# Plasmodium falciparum PF3D7_1013100 – U3 small nucleolar RNA-associated protein 13, putative

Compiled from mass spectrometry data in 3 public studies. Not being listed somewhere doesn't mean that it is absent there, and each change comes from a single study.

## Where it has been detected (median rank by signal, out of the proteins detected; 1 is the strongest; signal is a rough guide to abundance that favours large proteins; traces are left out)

asexual blood stage (Plasmodium falciparum with Homo sapiens)	rank 1500 of 5900 (1 study)
gametocytes	rank 1300 of 4300 (1 study)
cultured cells	rank 1700 of 3800 (2 studies, 1100 to 2300)